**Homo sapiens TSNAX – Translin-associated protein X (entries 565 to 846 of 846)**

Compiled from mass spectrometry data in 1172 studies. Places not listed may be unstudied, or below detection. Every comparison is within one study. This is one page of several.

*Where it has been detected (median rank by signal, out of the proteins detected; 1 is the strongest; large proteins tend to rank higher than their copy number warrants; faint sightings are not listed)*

- LN-18 cells — rank 1600 of 2300 (1 study)
- urothelial tumor cells — rank 2000 of 3700 (1 study)
- entorhinal cortex — rank 2300 of 4800 (1 study)
- cardiac fibroblasts — rank 2100 of 3900 (1 study)
- cardiac endothelial cells — rank 3000 of 8400 (1 study)
- LX-2 cells — rank 2800 of 7300 (2 studies, 2700 to 2900)
- pluripotent stem cell-derived neurons — rank 2100 of 4100 (1 study)
- dorsolateral prefrontal cortex — rank 1800 of 2800 (1 study)
- BE(2)-C cells — rank 2400 of 5400 (2 studies, 1900 to 2900)
- lung microvascular endothelial cells — rank 2200 of 4600 (1 study)
- bronchial epithelial cells — rank 2400 of 5500 (1 study)
- femoral artery — rank 2000 of 3600 (1 study)
- renal proximal tubular epithelial cells — rank 2900 of 7500 (1 study)
- KURAMOCHI cells — rank 2400 of 5100 (1 study)
- brain endothelial cells — rank 3100 of 8500 (1 study)
- Panc 10.05 cells — rank 2500 of 5500 (1 study)
- liver spheroids — rank 2600 of 5900 (1 study)
- olfactory mucosa — rank 1900 of 3300 (1 study)
- EA.hy926 cells — rank 3000 of 7900 (2 studies, 2700 to 3300)
- cerebellum — rank 2100 of 3700 (5 studies, 1300 to 2600)
- 143B cells — rank 2300 of 4500 (1 study)
- hepatocyte-like cells — rank 1900 of 3300 (1 study)
- MAST109 cells — rank 3200 of 8700 (1 study)
- Huh-7 Lunet cells — rank 1800 of 2700 (1 study)
- WI-38 cells — rank 1700 of 2500 (1 study)
- KCNR cells — rank 3200 of 8700 (1 study)
- WM-266-4 cells — rank 1700 of 2500 (1 study)
- diffuse intrinsic pontine glioma cells — rank 1700 of 2600 (1 study)
- CD8+ T cells — rank 1800 of 2800 (2 studies, 1600 to 2000)
- MRC-5 cells — rank 2300 of 4700 (2 studies, 2200 to 2400)
- liver endothelial cells — rank 3100 of 8400 (1 study)
- renal proximal tubular epithelial cells (Homo sapiens with BK polyomavirus) — rank 3000 of 7500 (1 study)
- cardiac organoids — rank 2500 of 5200 (2 studies, 2400 to 2600)
- liver — rank 2400 of 4800 (13 studies, middle half 1900 to 3000)
- fibroblasts (Homo sapiens with human cytomegalovirus) — rank 2800 of 6600 (1 study)
- iPSC-derived neurons — rank 2800 of 6800 (6 studies, 1100 to 3800)
- NLF cells — rank 2100 of 3600 (1 study)
- Mast97 cells — rank 3200 of 8700 (1 study)
- BxPC-3 cells — rank 2000 of 3400 (2 studies)
- ovarian carcinoma — rank 2300 of 4400 (1 study)
- iPSC-derived retinal pigment epithelium — rank 3000 of 7600 (1 study)
- substantia nigra — rank 2500 of 5000 (2 studies, 2200 to 2700)
- bronchial epithelial cells (Homo sapiens with Severe acute respiratory syndrome-related coronavirus) — rank 2500 of 5400 (1 study)
- H226 cells — rank 1900 of 3100 (1 study)
- BeWo b30 cells — rank 2200 of 4000 (1 study)
- peripheral blood leukocytes — rank 2200 of 4100 (1 study)
- teratoma — rank 2000 of 3400 (1 study)
- Calu-3 cells — rank 3000 of 7400 (2 studies, 2500 to 3500)
- aortic valve — rank 2200 of 3800 (1 study)
- thoracic aorta — rank 2900 of 6800 (1 study)
- PSN1 cells — rank 3300 of 8900 (1 study)
- pancreatic cancer cells — rank 2800 of 6300 (3 studies, 1300 to 3100)
- lung endothelial cells — rank 3200 of 8500 (1 study)
- blood outgrowth endothelial cells — rank 3200 of 8300 (1 study)
- premotor cortex — rank 2100 of 3700 (1 study)
- prostate cancer cells — rank 3200 of 8400 (2 studies, 2000 to 4400)
- liver sinusoidal endothelial cells — rank 2900 of 6800 (1 study)
- cholangiocytes — rank 3100 of 7500 (1 study)
- exocrine pancreas parenchyma — rank 2700 of 5900 (1 study)
- bronchial epithelial cells (Homo sapiens with Severe acute respiratory syndrome coronavirus 2) — rank 2600 of 5400 (1 study)
- CaOV3 cells — rank 2500 of 5000 (1 study)
- iPS cells — rank 2300 of 4300 (3 studies, 2000 to 2300)
- jejunal mucosa — rank 2900 of 6400 (1 study)
- WPMY-1 cells — rank 2000 of 3100 (1 study)
- muscle-tendon tissue — rank 2000 of 3000 (1 study)
- HPAF-II cells — rank 1900 of 2700 (3 studies, 550 to 2100)
- NBL-S cells — rank 2200 of 3900 (1 study)
- pleura — rank 2700 of 5500 (1 study)
- LN-229 cells — rank 1900 of 2900 (1 study)
- bone marrow mesenchymal stem cells — rank 2300 of 4000 (3 studies, 610 to 2600)
- hepatocyte spheroids — rank 2200 of 3700 (1 study)
- IGROV1 cells — rank 2600 of 5200 (1 study)
- proximal tubular epithelial cells — rank 2900 of 6400 (1 study)
- NIH:OVCAR-3 cells — rank 2600 of 4900 (1 study)
- bone marrow stromal stem cells — rank 2200 of 3700 (1 study)
- craniopharyngioma — rank 2700 of 5300 (1 study)
- hepatocytes — rank 2400 of 4100 (5 studies, 1700 to 3700)
- head and neck squamous cell carcinoma tumor — rank 3600 of 9200 (1 study)
- iPSC-derived cardiomyocytes — rank 2900 of 6200 (5 studies, 1300 to 4200)
- macrophages — rank 2300 of 3900 (1 study)
- Huh7 cells (Homo sapiens with SARS coronavirus) — rank 3000 of 6500 (1 study)
- colorectal adenoma — rank 2700 of 5200 (2 studies, 2200 to 3200)
- ileum — rank 2300 of 3500 (1 study)
- jejunal enterocytes — rank 3000 of 6200 (1 study)
- LGG275 astrocytoma cells — rank 2800 of 5300 (1 study)
- 451Lu cells — rank 2400 of 4000 (1 study)
- AGS cells — rank 2800 of 5300 (3 studies, 2100 to 3100)
- meibomian gland carcinoma cells — rank 2400 of 3800 (1 study)
- pheochromocytoma cells — rank 2300 of 3600 (1 study)
- iPSC-derived endothelial cells — rank 3200 of 6700 (1 study)
- hepatic stellate cells — rank 3100 of 6400 (1 study)
- NCI-H23 cells — rank 3000 of 6100 (2 studies, 1700 to 4300)
- bronchoalveolar lavage fluid — rank 2700 of 4600 (1 study)
- DKFZ-BT40 cells — rank 3000 of 5600 (1 study)
- urothelial cells (Homo sapiens with BK polyomavirus) — rank 3400 of 7500 (1 study)
- occipital cortex — rank 2400 of 3800 (1 study)
- colon goblet cells — rank 3300 of 6800 (1 study)
- urothelial cells — rank 3400 of 7500 (1 study)
- kidney endothelial cells — rank 3700 of 8500 (1 study)
- colon organoids — rank 2300 of 3300 (3 studies, 1200 to 3400)
- dental pulp stem cells — rank 2600 of 4400 (1 study)
- primary hepatocytes — rank 2900 of 5400 (2 studies, 2800 to 3100)
- endothelial colony forming cells — rank 3700 of 8300 (1 study)
- iPSC-derived midbrain progenitor cells — rank 3300 of 6700 (1 study)
- iPSC-derived astrocytes — rank 3400 of 6900 (3 studies, 1700 to 3700)
- kidney tubules — rank 2900 of 5000 (1 study)
- monocyte-derived mature dendritic cells (Homo sapiens with Human alphaherpesvirus 2) — rank 2600 of 3800 (1 study)
- intestinal organoid monolayers (Homo sapiens with microbial community) — rank 3300 of 6300 (1 study)
- temporal artery — rank 2700 of 4200 (1 study)
- CD4+ CAR-T cells — rank 3000 of 5100 (1 study)
- fibroblasts (Homo sapiens with Human betaherpesvirus 5) — rank 3400 of 6900 (1 study)
- right atrial appendage — rank 2600 of 3900 (1 study)
- Huh7 cells (Homo sapiens with MERS coronavirus) — rank 3500 of 6900 (1 study)
- PEO1 cells — rank 3300 of 6300 (1 study)
- brain microvascular endothelial cells — rank 3000 of 5100 (4 studies, 2600 to 3200)
- heart — rank 2800 of 4300 (2 studies, 2600 to 3000)
- placenta barrier model — rank 3600 of 7000 (1 study)
- dentate gyrus — rank 3000 of 4900 (1 study)
- KM12 cells — rank 3200 of 5500 (2 studies, 2900 to 3400)
- HBEC3-KT cells — rank 2900 of 4600 (1 study)
- hippocampal graft (Homo sapiens with Mus musculus) — rank 3800 of 7600 (1 study)
- urinary bladder — rank 2900 of 4600 (1 study)
- astrocytes (Homo sapiens with Severe acute respiratory syndrome coronavirus 2) — rank 3200 of 5600 (1 study)
- carotid atherosclerotic plaque — rank 2900 of 4400 (1 study)
- iPSC-derived cardioids — rank 3000 of 4600 (1 study)
- metastatic pancreatic ductal adenocarcinoma tumor — rank 3700 of 7000 (1 study)
- Flp-In T-REx 293 cells — rank 4100 of 8300 (1 study)
- astrocytes (Homo sapiens with Human immunodeficiency virus 1 with Severe acute respiratory syndrome coronavirus 2) — rank 3300 of 5600 (1 study)
- astrocytes — rank 3400 of 5600 (1 study)
- DKFZ-BT66 cells — rank 3400 of 5700 (1 study)
- oral squamous cell carcinoma — rank 3100 of 4600 (1 study)
- KMS-34 cells — rank 3100 of 4700 (1 study)
- OV231 cells — rank 3900 of 7200 (1 study)
- prostate cancer organoids — rank 3800 of 7100 (1 study)
- interventricular septum — rank 3600 of 5400 (1 study)
- IMR-90 cells — rank 4300 of 7500 (1 study)
- induced hepatocytes — rank 4000 of 5900 (1 study)
- TIG-3 cells — rank 4300 of 6700 (1 study)
- CD8+ CAR-T cells — rank 4400 of 6400 (1 study)
- D283 Med cells — rank 5500 of 9600 (1 study)

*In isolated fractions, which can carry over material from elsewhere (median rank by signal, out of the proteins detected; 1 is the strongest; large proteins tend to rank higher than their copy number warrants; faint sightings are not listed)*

- retina, RIPA buffer extract — rank 240 of 4600 (1 study)
- HEK293T cells, gel filtration complex fractions — rank 220 of 1500 (1 study)
- SW480 cells, culture medium — rank 400 of 5100 (1 study)
- LS1034 cells, culture medium — rank 480 of 5700 (1 study)
- glioblastoma cells, culture medium — rank 320 of 2300 (1 study)
- THP-1 cells, culture medium — rank 310 of 2000 (1 study)
- NCI-H2081 cells, culture medium — rank 290 of 1400 (1 study)
- fibroblasts, cytosol (Homo sapiens with Murine respirovirus) — rank 730 of 5900 (1 study)
- mesenchymal stromal cells, extracellular vesicles — rank 440 of 2200 (1 study)
- MIA PaCa-2 cells, soluble fraction — rank 440 of 2000 (1 study)
- fibroblasts, cytosol — rank 790 of 6100 (1 study)
- hippocampus, RIPA buffer extract — rank 700 of 4200 (1 study)
- apoptotic bodies, extracellular vesicles — rank 530 of 2200 (1 study)
- U937 cells, culture medium — rank 620 of 2100 (1 study)
- HEK293F cells, cytoplasm — rank 1000 of 5700 (1 study)
- K562 cells, NP-40-soluble fraction — rank 1100 of 5400 (1 study)
- HBEC34-KT cells, culture medium — rank 1100 of 5000 (1 study)
- colorectal cancer cell lines, culture medium — rank 1100 of 4100 (1 study)
- pancreatic cancer cell lines, culture medium — rank 1100 of 4100 (1 study)
- HEK293 cells, cytosol — rank 1000 of 3500 (1 study)
- lung cancer cell lines, culture medium — rank 1200 of 4100 (1 study)
- Huh7 cells, cytoplasm — rank 1400 of 5700 (1 study)
- HEK293T cells, microsomes — rank 1600 of 6400 (1 study)
- NB-EBC1 cells, plasma membrane — rank 1400 of 5000 (1 study)
- retina, lysis buffer extract — rank 1300 of 4400 (1 study)
- engineered vascular tissue, soluble extract — rank 2000 of 8100 (1 study)

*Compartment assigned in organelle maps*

- cytosol — U2OS cells, NCI-H2009 cells, HEK293 cells, SGBS adipocytes, SGBS preadipocytes, iNeurons, iPSC-CMs, A549 cells
- cytosol, including cytoskeleton — HCC827 cells, MCF7 cells, NCI-H322 cells

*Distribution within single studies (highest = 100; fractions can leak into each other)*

- HCC1569 cells 100, HCC1937 cells 69, LCC2 cells 67, HCC1187 cells 59, down to BT-549 cells 51
- Kupffer cells 100, hepatic stellate cells 68, liver sinusoidal endothelial cells 50, hepatocytes 15
- U-937 cells 100, SIG-M5 cells 98, MM6 cells 86, ME-1 cells 83, down to KG-1a cells 46
- SK-MEL-3 cells 100, G-361 cells 87, SH-4 cells 82, SK-MEL-1 cells 69, down to RPMI-7951 cells 46
- COR-L24 cells 100, TT cells 49, SU.86.86 cells 29, KYSE-270 cells 27
- HEK293T cells 100, HCT116 cells 85, U2OS cells 64, RPE1 cells 57
- SNU-182 cells 100, Hep3B cells 80, PLC/PRF/5 cells 63, HepG2 cells 62, down to HLE cells 26
- K562 cells 100, Jurkat cells 75, SK-MEL-2 cells 70, A431 cells 66, down to NCI-H1975 cells 43
- PANC-1 cells 100, MIA PaCa-2 cells 68, AsPC-1 cells 61, SW1990 cells 48, down to Panc 10.05 cells 41
- HepG2 cells 100, Jurkat cells 59, RKO cells 56, K562 cells 56, down to MCF7 cells 24
- SNU-182 cells 100, Hep3B cells 80, PLC/PRF/5 cells 63, HepG2 cells 63, down to HLE cells 26
- fractions of neural stem cells: cytosol 100, whole 85, nucleus 24
- NOMO-1 cells 100, K562 cells 87, MOLM-16 cells 50
- fractions of HEK293T cells: whole 100, microsomes 63, REEP5-positive ER membrane vesicles 30
- fractions of MDA-MB-231 cells: large extracellular vesicles 100, blebbisomes 56, motile vesicles 44, small extracellular vesicles 17

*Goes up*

- 24 h after induction vs uninduced, both DMSO vehicle [chromatin fraction of human BLaER1 cells]: 1.8× (n=3)
- COVID-19 patients vs healthy controls [high-abundance-protein-depleted serum from adult humans]: 1.8× (n=7)
- SARS-CoV-2 infection (24 h) vs mock [human Calu-3 cells]: 1.5× (n=3)
- hESC-macrophage engraftment vs no macrophages, day 3 [engineered cardiac microtissues from human embryonic stem cell-derived cardiomyocytes and fibroblasts]: 2× (n=7)
- 60 days of differentiation vs undifferentiated stem cells [human neocortex-derived neuroepithelial stem cell cultures]: 2.6× (n=3)
- 90 days of differentiation vs undifferentiated stem cells [human neocortex-derived neuroepithelial stem cell cultures]: 3.2× (n=3)
- heat shock vs control [crude chromatin fraction of human HEK293 cells]: 3.3× (n=3)
- heat shock followed by recovery vs control [crude chromatin fraction of human HEK293 cells]: 3.2× (n=3)
- MG132 vs DMSO in cysteine-free medium [human HEK293T cells]: 2× (n=4)
- HNF4A DNA-binding domain deletion vs wild type, at day 16 [immature hepatocytes (day 16 of differentiation) derived from human embryonic stem cells]: 1.8× (n=4)
- Inflachromene (5 days) vs untreated [proliferative early-passage human IMR90 lung fibroblasts]: 1.5× (n=3)
- day 8 vs day 0 of neuronal differentiation [H9 human embryonic stem cells differentiating into induced neurons by NGN2 induction]: 1.5× (n=2)
- day 10 vs day 0 of neuronal differentiation [H9 human embryonic stem cells differentiating into induced neurons by NGN2 induction]: 1.6× (n=2)
- day 12 vs day 0 of neuronal differentiation [H9 human embryonic stem cells differentiating into induced neurons by NGN2 induction]: 1.4× (n=2)
- ATP6V1E1 knockdown vs non-targeting control [lysosomes isolated by Lyso-IP from human K562 CRISPRi cells (total lysosomal extract)]: 1.3× (n=3)
- hepatocellular carcinoma tumor vs adjacent non-tumor tissue [liver tissue from patients with hepatocellular carcinoma]: 1.8× (n=124)
- lymphocyte-rich hepatocellular carcinoma vs adjacent normal tissue [formalin-fixed paraffin-embedded liver tissue from patients with hepatocellular carcinoma]: 2.8× (n=13)
- 100 nM crenolanib vs DMSO control [extracellular vesicles secreted by human MOLM-14 acute myeloid leukemia cells]: 1.4× (n=3)
- 10 nM crenolanib plus 50 nM HPI-1 vs DMSO control [extracellular vesicles secreted by human MOLM-14 acute myeloid leukemia cells]: 1.4× (n=3)
- day 21 neural stem cells vs day 0 iPSCs [3D neural stem cell spheroids derived from human SBAD2 iPSCs by neural induction vs human SBAD2 induced pluripotent stem cells]: 1.8× (n=5)
- acinar cell carcinoma vs normal [formalin-fixed paraffin-embedded pancreas tissue from people]: 1.5× (n=9)
- pancreatoblastoma vs normal [formalin-fixed paraffin-embedded pancreas tissue from people]: 2× (n=9)
- 5 uM brequinar (7 days) vs DMSO [human PaTu-8902 pancreatic cancer cells]: 1.8× (n=3)
- day 8 vs day 0 of neuronal induction, 2D culture [human ReNcell neural stem cells differentiated into neurons]: 1.3× (n=2)
- day 18 vs day 0 of neuronal induction, 2D culture [human ReNcell neural stem cells differentiated into neurons]: 1.4× (n=2)
- postoperative leakage vs no leakage, day 1 after surgery [postoperative abdominal drain fluid from patients after pancreatic surgery]: 1.6× (n=14)
- etoposide-resistant WERI-ETOR vs parental WERI-RB1 [human WERI-RB1 retinoblastoma cells]: 1.5× (n=5)

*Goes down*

- PRDX6 knockdown vs control siRNA [human A549 lung carcinoma cells]: 1.6× (n=3)
- 4 Gy ionizing radiation vs unirradiated, both control siRNA [human A549 lung carcinoma cells]: 1.7× (n=3)
- EBV infection (2 days) vs uninfected [primary B cells isolated from human peripheral blood and cultured]: 1.4× (n=3)
- EBV infection (4 days) vs uninfected [primary B cells isolated from human peripheral blood and cultured]: 2.5× (n=3)
- EBV infection (7 days) vs uninfected [primary B cells isolated from human peripheral blood and cultured]: 2.6× (n=3)
- EBV infection (14 days) vs uninfected [primary B cells isolated from human peripheral blood and cultured]: 2.5× (n=3)
- EBV infection (28 days) vs uninfected [primary B cells isolated from human peripheral blood and cultured]: 2.6× (n=3)
- BT-549 triple-negative breast cancer cells vs non-tumorigenic MCF-10A cells [human BT-549 breast cancer cells vs human MCF-10A breast epithelial cells]: 2.1× (n=9)
- ERRα shRNA knockdown vs control shRNA [human Caki-1 clear cell renal carcinoma cells]: 3.8× (n=3)
- 96 h after BCR stimulation vs before stimulation [primary chronic lymphocytic leukemia B cells from peripheral blood of patients, cultured ex vivo]: 1.8× (n=6)
- cortical organoids (IDMA medium) vs undifferentiated iPSCs [10-week cortical organoids differentiated from human induced pluripotent stem cells vs human induced pluripotent stem cells (UCLiOO017-A-1 line)]: 1.6× (n=3)
- cortical organoids (BrainPhys medium) vs undifferentiated iPSCs [10-week cortical organoids differentiated from human induced pluripotent stem cells vs human induced pluripotent stem cells (UCLiOO017-A-1 line)]: 2.4× (n=3)
- doxycycline induction of GFP-TDP-43 wild type vs uninduced [human HEK-293 cells with a doxycycline-inducible GFP-TDP-43 wild type transgene]: 1.7× (n=4)
- cPDS vs untreated [human HEK293T cells]: 1.6× (n=5)
- day 12 of hepatogenic differentiation vs day 0 undifferentiated [human induced pluripotent stem cells undergoing hepatogenic differentiation]: 1.7× (n=4)
- day 20 of HC3X differentiation vs day 0 undifferentiated [human induced pluripotent stem cells undergoing hepatogenic differentiation]: 1.5× (n=4)
- narciclasine (24 h) vs DMSO [human HMC3 microglial cells]: 1.5× (n=3)
- MERS-CoV infection (24 h) vs mock [human Huh7 hepatoma cells]: 1.3× (n=3)
- Ngn2-induced neurons (18 days) vs hiPSCs [human hiPSC-derived Ngn2-induced neurons vs human hiPSCs]: 2.1× (n=2)
- day 7 of neuronal induction vs undifferentiated iPSCs [human iPSC-derived cells carrying doxycycline-inducible NGN2, cultured feeder-free]: 1.6× (n=3)
- day 14 of neuronal induction vs undifferentiated iPSCs [human iPSC-derived cells carrying doxycycline-inducible NGN2, cultured feeder-free]: 1.8× (n=3)
- day 60 vs day 5 of maturation, cTnC D65A mutant [human iPSC-derived cardiomyocytes]: 2.1× (n=3)
- day 28 of neuronal differentiation vs undifferentiated iPSCs [human KOLF2.1J iPSCs differentiated into neurons in culture]: 2.2× (n=5)
- day 5 vs day 0 of doxycycline-induced NGN3 differentiation [human NGN3-inducible iPSC-derived neurons (NGN3m line) differentiated in culture]: 1.6× (n=3)
- day 7 of differentiation vs day 0 iPSCs [human Ff-I01 iPSCs differentiated into hepatocyte-like cells in 2D culture]: 2.1× (n=3)
- day 9 of differentiation vs day 0 iPSCs [human Ff-I01 iPSCs differentiated into hepatocyte-like cells in 2D culture]: 2× (n=3)
- day 11 of differentiation vs day 0 iPSCs [human Ff-I01 iPSCs differentiated into hepatocyte-like cells in 2D culture]: 2.7× (n=3)
- day 13 of differentiation vs day 0 iPSCs [human Ff-I01 iPSCs differentiated into hepatocyte-like cells in 2D culture]: 3.3× (n=3); this study has 2 more such comparisons
- chronic BRAF-inhibitor resistant vs parental, both DMSO-treated [human K029A melanoma cells]: 1.6× (n=3)
- aortic valve stenosis vs mitral valve regurgitation [left ventricular myocardial tissue of human adults]: 1.9× (n=17)
- M1 macrophages vs monocytes [monocyte-derived myeloid cells from healthy human blood donors vs monocytes from healthy human blood donors]: 4.4× (n=3)
- M2 macrophages vs monocytes [monocyte-derived myeloid cells from healthy human blood donors vs monocytes from healthy human blood donors]: 4.6× (n=3)
- MDA-MB-231 triple-negative breast cancer cells vs non-tumorigenic MCF-10A cells [human MDA-MB-231 breast cancer cells vs human MCF-10A breast epithelial cells]: 2× (n=9)
- 2 days after wounding vs 1 day after wounding [full-thickness skin biopsies from leg wounds of healthy older adults]: 1.4× (n=14)
- 7 days after wounding vs 1 day after wounding [full-thickness skin biopsies from leg wounds of healthy older adults]: 1.4× (n=14)
- FB23-2 (8 µM, 24 h) vs DMSO [patient-derived SU-DIPGXIII diffuse midline glioma cells]: 2.1× (n=3)

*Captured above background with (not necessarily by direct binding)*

- BirA*-FTO pull-down vs NLS-BirA* [streptavidin BioID pull-downs from human HEK293 T-REx Flp-In cells]: 3.6× (n=4)
- FLAG-SMG5 pull-down vs FLAG control [anti-FLAG pull-downs from doxycycline-induced human Flp-In T-REx 293 stable cell lines]: quantified only in SMG5 bait (n=4)
- FLAG-SMG5 1-853 pull-down vs FLAG control [anti-FLAG pull-downs from doxycycline-induced human Flp-In T-REx 293 stable cell lines]: quantified only in SMG5 1-853 bait (n=4)
- XO44 probe vs no probe [XO44 kinase-probe pull-downs from human HEK293T cells]: quantified only in probe only (n=2)
- Af1521 beads vs empty beads, with wild-type PARP14 expressed [Af1521 macrodomain pull-downs from human HEK293T cells expressing YFP-PARP14 vs empty control-bead pull-downs from human HEK293T cells expressing YFP-PARP14]: 2.9× (n=5, technical repeats)
- Af1521 beads vs empty beads, with macrodomain 1 mutant PARP14 expressed [Af1521 macrodomain pull-downs from human HEK293T cells expressing YFP-PARP14 vs empty control-bead pull-downs from human HEK293T cells expressing YFP-PARP14]: 3× (n=5, technical repeats)
- oligo-pS94-NME1 bait vs unphosphorylated NME1 bait [NME1 pull-downs from human HEK293T cell lysate]: quantified only in oligo-pS94-NME1 (n=4, technical repeats)
- FLAG-USP19 pull-down vs FLAG-MXRA8 pull-down [anti-FLAG pull-downs from human HEK293T cells]: 2.6× (n=4)
- probe XO44 (2 µM, 1 h) vs DMSO [probe-labelled proteins enriched by NeutrAvidin pull-down from human Jurkat cells]: 2.8× (n=3)
- TurboID-TAp53β pull-down vs TurboID alone [streptavidin pull-downs from human U2OS Flp-In T-REx cells expressing TurboID fusions, induced with tetracycline for 24 h]: quantified only in TAp53β (n=3)

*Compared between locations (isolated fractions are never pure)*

- late vs early endosomes, infected without amphotericin B [Homo sapiens A549 cells]: 2× higher (n=3)
- density fraction 4 (endo-lysosomal-enriched EVs) vs fraction 1 (plasma membrane-enriched EVs) [extracellular vesicles isolated by density gradient from postmortem brain tissue of individuals with Alzheimer's disease]: 1.6× lower (n=8)
- CAF secretome vs colorectal cancer cell secretome [Homo sapiens culture medium]: 1.3× lower (n=9)
- nucleus vs cytosol, resting cells [Homo sapiens CD4+ T cells]: 3.8× lower (n=3)
- membrane/organelle fraction vs cytosol, resting cells [Homo sapiens CD4+ T cells]: 1.8× lower (n=3)
- isolated cerebral vessels vs bulk cortical tissue [cortical brain tissue of healthy adult humans]: 4.4× lower (n=4)
- nucleus vs cytoplasm in mock-infected cells [Homo sapiens cultured cells]: 4.4× lower (n=4)
- exomeres vs extracellular vesicle pellet, 2D culture [conditioned medium of human DiFi colorectal cancer cells]: 19× higher (n=3)
- exomeres vs extracellular vesicle pellet, 3D culture [conditioned medium of human DiFi colorectal cancer cells]: 7× higher (n=3)
- nuclear fraction vs cytoplasmic fraction [Homo sapiens HEK293F cells]: 3.6× lower (n=4)
- microsomes vs cell lysate [human HEK293T cells expressing cleavable epitope-tagged REEP5]: 1.7× lower (n=3)
- microsomes vs cell lysate [human HEK293T cells expressing cleavable epitope-tagged SEC61b]: 2.7× lower (n=3)
- hepatic stellate cells vs hepatocytes [Homo sapiens]: 4.8× higher (n=3)
- HLE cells vs PH5CH hepatocytes [Homo sapiens]: 2.1× lower (n=3)
- Huh-7 Lunet hepatoma cells vs HEK293 cells [Homo sapiens]: 2× lower (n=4)
- neurites vs somata, wild-type ZNF804A [Homo sapiens iPSC-derived cortical neurons]: 3.5× higher (n=5)
- liver sinusoidal endothelial cells vs hepatocytes [Homo sapiens]: 3.4× higher (n=3)
- nucleus vs whole cell input [human neural stem cells]: 3.1× lower (n=4)
- nucleus vs cytosol [human neural stem cells]: 4× lower (n=4)
- hSYN1::dTomato+ neurons vs SOX2::EGFP+ progenitors at day 40 [Homo sapiens]: 1.5× higher (n=3)
- PC3 vs 22RV1 cells, both vehicle controls in full medium [Homo sapiens]: 1.7× higher (n=2)
- RKO cells vs iPSCs [Homo sapiens]: 1.3× lower (n=3)

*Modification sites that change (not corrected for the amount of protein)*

- K247 acetylation (Q99598): HDAC3 knockout with catalytically inactive HDAC3 vs wild type [human HAP1 cells]: 1.3× lower (n=3)
- K261 acetylation (Q99598): HDAC3 knockout with catalytically inactive HDAC3 vs wild type [human HAP1 cells]: 1.7× lower (n=3)
- S168 phosphorylation (Q99598): vvDD-IL2 vaccinia virus infection vs mock [human PANC-1 pancreatic carcinoma cells]: 2.6× higher (n=4)
- S33 phosphorylation (Q99598): vvDD-IL2 vaccinia virus infection vs mock [human PANC-1 pancreatic carcinoma cells]: 1.4× lower (n=4)